## SV2C (Synaptic vesicle glycoprotein 2C) in Macaca fascicularis [A0A2K5U5Q0]

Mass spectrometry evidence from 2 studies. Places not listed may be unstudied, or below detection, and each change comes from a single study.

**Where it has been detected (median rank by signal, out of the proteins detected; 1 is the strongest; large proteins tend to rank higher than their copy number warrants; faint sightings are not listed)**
  spinal cord: #1500 of 5200 (1 study)
  cerebral cortex: #2900 of 5300 (1 study)

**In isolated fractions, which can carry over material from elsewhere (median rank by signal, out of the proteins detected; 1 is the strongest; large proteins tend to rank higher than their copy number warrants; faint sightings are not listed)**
  cerebral cortex, synaptosomes: #1800 of 7900 (1 study)